# SSH3 Protein phosphatase Slingshot homolog 3, Homo sapiens [Q8TE77] (entries 1 to 232 of 465)

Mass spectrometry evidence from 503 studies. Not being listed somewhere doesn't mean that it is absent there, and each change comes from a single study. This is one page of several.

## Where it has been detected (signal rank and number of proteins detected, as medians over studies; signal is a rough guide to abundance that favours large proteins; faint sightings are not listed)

mammary xenograft tumor (Homo sapiens with Mus musculus)	no. 450 of 8100 (1 study)
metastatic pancreatic ductal adenocarcinoma tumor	no. 810 of 7000 (1 study)
urothelial cells (Homo sapiens with BK polyomavirus)	no. 890 of 7500 (1 study)
urothelial cells	no. 950 of 7500 (1 study)
RERF-LC-KJ cells	no. 760 of 3300 (1 study)
MFM223 and MDA-MB-231 cells	no. 1100 of 6900 (1 study)
tear fluid	no. 700 of 2700 (6 studies, 440 to 1000)
BT-474 cells	no. 1000 of 5800 (4 studies, 520 to 2200)
ABC-1 cells	no. 840 of 3300 (1 study)
renal proximal tubular epithelial cells	no. 1300 of 7500 (1 study)
renal proximal tubular epithelial cells (Homo sapiens with BK polyomavirus)	no. 1300 of 7500 (1 study)
HT-29 cells	no. 1500 of 9100 (3 studies, 1100 to 2500)
limbal epithelial stem cells	no. 1000 of 4100 (1 study)
urinary bladder	no. 960 of 3100 (2 studies, 520 to 1400)
nasal epithelium ALI culture	no. 1200 of 4300 (1 study)
MDA-MB-415 cells	no. 1100 of 4000 (1 study)
femoral artery	no. 1100 of 3600 (1 study)
jejunal enteroids	no. 1500 of 6700 (1 study)
head and neck squamous cell carcinoma tumor	no. 1700 of 9200 (1 study)
NCI-H292 cells	no. 820 of 2000 (1 study)
epidermis of skin equivalent	no. 1100 of 3700 (1 study)
nasal epithelium ALI culture (Homo sapiens with Severe acute respiratory syndrome coronavirus 2)	no. 1200 of 4300 (1 study)
T47D cells	no. 1300 of 4800 (7 studies, 600 to 2200)
Hep3B2.1-7 cells	no. 1500 of 6600 (1 study)
bronchial epithelial cells	no. 1400 of 5500 (1 study)
prostate cancer organoids	no. 1600 of 7100 (1 study)
jejunal mucosa	no. 1600 of 6400 (1 study)
MCF7 and T47D cells	no. 1700 of 7400 (1 study)
SW1463 cells	no. 1900 of 8600 (1 study)
prostate tumor orthograft (Homo sapiens with Mus musculus)	no. 1100 of 3000 (1 study)
bronchial epithelial cells (Homo sapiens with Severe acute respiratory syndrome-related coronavirus)	no. 1500 of 5400 (1 study)
Capan-2 cells	no. 1500 of 4900 (1 study)
pancreas	no. 1700 of 6200 (3 studies, 1100 to 2400)
H441 cells	no. 1900 of 7700 (2 studies, 1400 to 2400)
craniopharyngioma	no. 1600 of 5300 (1 study)
appendix	no. 980 of 2000 (1 study)
mammary epithelial and breast cancer cell lines	no. 1400 of 4300 (1 study)
patient-derived tumoroids	no. 1800 of 6600 (1 study)
colon submucosa/wall	no. 1200 of 3000 (1 study)
skin organoid epidermis	no. 1900 of 7100 (1 study)
BxPC-3 cells	no. 1300 of 3400 (2 studies)
bronchial epithelial cells (Homo sapiens with Severe acute respiratory syndrome coronavirus 2)	no. 1700 of 5400 (1 study)
honeycomb cyst airway	no. 1400 of 3500 (1 study)
jejunal enterocytes	no. 1800 of 6200 (1 study)
intestinal organoid monolayers (Homo sapiens with microbial community)	no. 1900 of 6300 (1 study)
colon goblet cells	no. 1900 of 6800 (1 study)
LS180 cells	no. 2500 of 11000 (1 study)
colorectal adenoma	no. 1700 of 5200 (2 studies, 1500 to 1900)
esophagus	no. 1600 of 4600 (4 studies, 1300 to 1800)
breast tumor	no. 1600 of 4400 (6 studies, 470 to 2100)
MCF-7 cells	no. 1800 of 5200 (24 studies, middle half 1600 to 2200)
colon organoids	no. 1400 of 3300 (3 studies, 1400 to 2200)
CaOV3 cells	no. 1800 of 5000 (1 study)
meninges	no. 1400 of 3100 (1 study)
skin	no. 1700 of 4700 (5 studies, 1400 to 2500)
IGROV1 cells	no. 1800 of 5200 (1 study)
organotypic epidermis	no. 2100 of 6700 (1 study)
sperm	no. 1800 of 5000 (4 studies, 790 to 3100)
SNU-387 cells	no. 2000 of 6300 (2 studies, 1800 to 2200)
Caco-2 cells (Homo sapiens with Severe acute respiratory syndrome coronavirus 2)	no. 1900 of 5200 (3 studies, 1600 to 3300)
EBC-1 cells	no. 2200 of 7100 (1 study)
NCI-H1975 cells	no. 1900 of 5500 (2 studies, 1700 to 2200)
HBEC3-KT cells	no. 1800 of 4600 (1 study)
H292 cells	no. 1100 of 1700 (1 study)
MDA-MB-468 cells	no. 2200 of 6700 (3 studies, 1700 to 2600)
EGI-1 cells	no. 2000 of 5800 (1 study)
Calu-3 cells (Homo sapiens with Severe acute respiratory syndrome coronavirus 2)	no. 2300 of 7400 (4 studies, 2200 to 3700)
epidermis	no. 1300 of 2400 (2 studies, 1300 to 1400)
iPSC-derived macrophages	no. 2300 of 7200 (2 studies, 640 to 3900)
AsPC-1 cells	no. 1700 of 4000 (3 studies, 1600 to 2300)
HPAF-II cells	no. 1900 of 4900 (1 study)
RCC4 cells	no. 2200 of 6300 (1 study)
subcutaneous adipose tissue	no. 1900 of 4800 (2 studies, 1500 to 2200)
transplanted colon organoids	no. 1900 of 4700 (1 study)
cultured breast cell line	no. 2300 of 6900 (1 study)
lung	no. 2100 of 5800 (5 studies, 1800 to 3100)
SNU-423 cells	no. 2200 of 6600 (1 study)
OE33 cells	no. 1900 of 4600 (2 studies, 1800 to 1900)
SW1990 cells	no. 2300 of 7000 (1 study)
RT-112 cells	no. 1400 of 2600 (1 study)
HaCaT cells	no. 2100 of 5800 (5 studies, 1600 to 3900)
synovial fibroblasts	no. 2200 of 6000 (1 study)
22Rv1 cells	no. 2200 of 6000 (5 studies, 1600 to 2500)
MDA-MB-231-LM2 cells	no. 2200 of 5600 (1 study)
SCaBER cells	no. 2100 of 5400 (1 study)
thyroid gland	no. 1900 of 4100 (2 studies, 1800 to 2000)
kidney tubular epithelial cells	no. 2800 of 9200 (1 study)
cultured adipocytes	no. 2300 of 6000 (1 study)
HCC1937 cells	no. 1900 of 4100 (1 study)
MRC-5 cells	no. 2300 of 5900 (1 study)
colorectal tumor	no. 2700 of 8000 (2 studies, 1800 to 3600)
HFFF2 cells	no. 2500 of 6700 (1 study)
podocytes	no. 1500 of 2400 (1 study)
BT-549 cells	no. 2300 of 5900 (2 studies, 1400 to 3300)
dermis	no. 1500 of 2500 (2 studies, 1300 to 1800)
breast	no. 2500 of 6600 (2 studies, 1900 to 3100)
lung tumor	no. 2300 of 5700 (4 studies, 2100 to 3800)
KURAMOCHI cells	no. 2200 of 5100 (1 study)
skin-derived mast cells	no. 2000 of 4100 (1 study)
skin fibroblasts	no. 1900 of 3800 (5 studies, 1800 to 2800)
platelets	no. 1900 of 3500 (3 studies, 1600 to 2300)
SK-BR-3 cells	no. 2400 of 5700 (2 studies, 1600 to 3100)
epithelial cells	no. 1700 of 2900 (1 study)
HPAC cells	no. 2000 of 4100 (2 studies, 1400 to 2700)
iPSC-derived retinal pigment epithelium	no. 2800 of 7600 (1 study)
oral squamous cell carcinoma	no. 2100 of 4600 (1 study)
olfactory mucosa	no. 1800 of 3300 (1 study)
blood neutrophils	no. 2000 of 4000 (6 studies, 1300 to 2500)
exocrine pancreas parenchyma	no. 2400 of 5900 (1 study)
gingival crevicular fluid (Homo sapiens with microbial community)	no. 1600 of 2500 (1 study)
infrarenal aorta	no. 1500 of 2300 (1 study)
A-498 cells	no. 2700 of 7400 (1 study)
kidney cortex	no. 2500 of 6200 (1 study)
enteroids	no. 2600 of 6300 (1 study)
blood platelets	no. 1900 of 3700 (2 studies)
tumor	no. 2600 of 6200 (1 study)
T24 cells	no. 2800 of 7700 (2 studies, 2400 to 3300)
placenta barrier model	no. 2700 of 7000 (1 study)
vertebra bone marrow	no. 2400 of 5400 (1 study)
NCI-H2030 cells	no. 2600 of 6200 (1 study)
VM-Cub-1 cells	no. 1600 of 2400 (1 study)
liver metastasis	no. 2800 of 7000 (1 study)
trigeminal ganglion	no. 1600 of 2300 (1 study)
MCF10A cells	no. 2700 of 6800 (6 studies, 1500 to 3200)
SiHa cells (Homo sapiens with Human papillomavirus type 16)	no. 2100 of 3900 (1 study)
pancreatic tumor epithelium	no. 1900 of 3200 (1 study)
OE19 cells	no. 1900 of 3200 (1 study)
THP-1 cells	no. 2400 of 5100 (9 studies, middle half 2100 to 3000)
BT-20 cells	no. 2600 of 6000 (2 studies, 2100 to 3100)
thoracic aorta	no. 2800 of 6800 (1 study)
A549 cells (Homo sapiens with Influenza A virus)	no. 3100 of 8600 (3 studies, 2700 to 4300)
mesangial cells	no. 2800 of 6800 (1 study)
keratinocytes	no. 2200 of 4200 (5 studies, 1600 to 2600)
MRC-5 cells (Homo sapiens with Simian adenovirus Y25 with Severe acute respiratory syndrome coronavirus 2)	no. 2600 of 5900 (1 study)
ovarian tumor	no. 2900 of 7300 (3 studies, 2700 to 3600)
ARPE-19 cells	no. 2800 of 6600 (2 studies, 2500 to 3000)
liver spheroids	no. 2600 of 5900 (1 study)
pancreatic tumor	no. 3100 of 8200 (2 studies, 2300 to 3900)
skin tumor	no. 2800 of 6500 (1 study)
Huh7 cells	no. 3000 of 7800 (6 studies, 2300 to 5000)
iPSC-derived microglia	no. 2800 of 6700 (2 studies, 2500 to 3200)
low-grade serous ovarian carcinoma cell lines	no. 2600 of 5500 (1 study)
VCaP cells	no. 2800 of 6300 (2 studies, 2500 to 3000)
cancer-associated fibroblasts	no. 2900 of 6700 (2 studies, 1900 to 3800)
colon mucosa	no. 2400 of 4600 (2 studies, 2100 to 2600)
KM12C cells	no. 2900 of 6800 (1 study)
bone marrow mesenchymal stromal cells	no. 2700 of 5800 (1 study)
dental pulp stem cells	no. 2300 of 4400 (1 study)
OECM-1 cells	no. 2900 of 6700 (1 study)
KBM-7 cells	no. 3100 of 7500 (1 study)
cartilage chondrocytes	no. 2000 of 3100 (1 study)
LX-2 cells	no. 3100 of 7300 (2 studies, 3000 to 3100)
intestinal epithelial cell monolayers	no. 2600 of 5500 (1 study)
DU145 cells	no. 2800 of 6200 (2 studies, 2600 to 3100)
cholangiocytes	no. 3100 of 7500 (1 study)
PC-3 cells	no. 3000 of 6900 (7 studies, 1900 to 4200)
Caco-2 cells	no. 2800 of 6000 (4 studies, 1200 to 3100)
gingival fibroblasts (Homo sapiens with Human alphaherpesvirus 1)	no. 2600 of 5200 (1 study)
neutrophils	no. 2300 of 4100 (2 studies, 1900 to 2700)
gastric cancer cell lines	no. 3200 of 7500 (1 study)
urothelial tumor cells	no. 2200 of 3700 (1 study)
NCI-H838 cells	no. 2000 of 3100 (1 study)
HCCLM3 cells	no. 2800 of 5800 (1 study)
hepatocytes	no. 2600 of 5100 (1 study)
colon	no. 2400 of 4400 (5 studies, 2000 to 3200)
pancreatic stroma	no. 2700 of 5300 (1 study)
Calu-3 cells	no. 3200 of 7400 (2 studies, 2400 to 4000)
SCC13 cells	no. 2500 of 4400 (1 study)
HFF-1 cells (Homo sapiens with Monkeypox virus)	no. 2100 of 3000 (1 study)
NCI-H660 cells	no. 3600 of 9500 (1 study)
pancreatic duct-like organoids	no. 2600 of 5000 (2 studies, 2100 to 3200)
monocyte-derived macrophages	no. 2900 of 5800 (1 study)
HFF-1 cells	no. 3200 of 7200 (2 studies, 2900 to 3500)
dermal fibroblasts	no. 2900 of 6100 (4 studies, 1900 to 3300)
adipose tissue mast cells	no. 2100 of 3000 (1 study)
ovarian carcinoma	no. 2500 of 4400 (1 study)
retinal pigment epithelium	no. 3200 of 7100 (1 study)
pleura	no. 2800 of 5500 (1 study)
temporal artery	no. 2500 of 4200 (1 study)
kidney	no. 2600 of 4500 (3 studies, 2000 to 2800)
MCF7-TR cells	no. 2100 of 3100 (1 study)
A549 cells (Homo sapiens with Simian adenovirus Y25 with Severe acute respiratory syndrome coronavirus 2)	no. 3100 of 6400 (1 study)
N/TERT keratinocytes	no. 2600 of 4700 (1 study)
synovial membrane	no. 3200 of 7000 (1 study)
MNT-1 cells	no. 2900 of 5800 (2 studies, 2400 to 3500)
occipital artery	no. 2500 of 4200 (1 study)
adrenal gland	no. 3200 of 6900 (2 studies, 2700 to 3700)
THP-1 macrophages	no. 2900 of 5500 (5 studies, 2800 to 4600)
exocrine pancreas	no. 3000 of 5800 (2 studies, 2700 to 3200)
stratum corneum	no. 2300 of 3500 (1 study)
luminal progenitor cells	no. 3000 of 5800 (1 study)
skull	no. 2300 of 3300 (1 study)
SNU-C5 cells (Homo sapiens with Escherichia coli)	no. 3800 of 9100 (1 study)
fibroblasts (Homo sapiens with Murine respirovirus)	no. 3400 of 7300 (1 study)
HFFF-TERT fibroblasts (Homo sapiens with Human betaherpesvirus 5)	no. 3500 of 7800 (1 study)
iPSC-derived cardiomyocytes	no. 3700 of 8600 (2 studies, 1500 to 5900)
ovarian clear cell carcinoma cells	no. 3100 of 6100 (1 study)
colorectal cancer organoids	no. 3200 of 6200 (3 studies, 300 to 3300)
SK-OV-3 cells	no. 2800 of 4900 (2 studies, 2700 to 2900)
cervical squamous cell carcinoma cells	no. 3200 of 6300 (1 study)
BJ-5ta cells	no. 3200 of 6400 (1 study)
hepatic stellate cells	no. 3200 of 6400 (1 study)
AML cells	no. 2900 of 5200 (2 studies, 2600 to 3200)
SNU-C5 cells	no. 3600 of 8000 (1 study)
embryoid bodies	no. 4000 of 9500 (1 study)
rectal cancer	no. 2600 of 4000 (1 study)
MDA-MB-231 cells	no. 3500 of 7000 (9 studies, middle half 2800 to 3900)
articular chondrocytes	no. 3500 of 7200 (1 study)
LS1034 cells	no. 3700 of 7900 (1 study)
OVSAHO cells	no. 3000 of 5000 (1 study)
interventricular septum	no. 3100 of 5400 (1 study)
embryonic stem cells	no. 4000 of 8900 (1 study)
DLD-1 cells	no. 4000 of 8900 (3 studies, 3200 to 4600)
stem cell-derived cardiomyocyte aggregates	no. 2700 of 4000 (1 study)
NIH:OVCAR-3 cells	no. 3000 of 4900 (1 study)
monocyte-derived mature dendritic cells (Homo sapiens with Human alphaherpesvirus 1)	no. 2600 of 3900 (1 study)
medulloblastoma	no. 3800 of 8200 (1 study)
A375 cells	no. 3800 of 8000 (3 studies, 550 to 5300)
bronchoalveolar lavage fluid	no. 2900 of 4600 (1 study)
Ishikawa cells	no. 3500 of 6800 (1 study)
cancer cell lines	no. 3500 of 6600 (1 study)
medulloblastoma tumor	no. 3900 of 8300 (1 study)
fibroblasts	no. 3300 of 6000 (2 studies, 3200 to 3500)
SW480 cells	no. 3700 of 7400 (6 studies, 2900 to 5100)
monocyte-derived mature dendritic cells (Homo sapiens with Human alphaherpesvirus 2)	no. 2700 of 3800 (1 study)
lentoid bodies	no. 4000 of 8700 (1 study)
A549 cells	no. 3700 of 7400 (15 studies, middle half 3000 to 4100)
microglia	no. 3700 of 7200 (1 study)
white matter	no. 3200 of 5200 (2 studies, 2000 to 4400)
blood outgrowth endothelial cells	no. 4000 of 8300 (1 study)
osteoblasts	no. 3700 of 7100 (1 study)
peripheral blood mononuclear cells	no. 3500 of 6500 (2 studies, 3200 to 3900)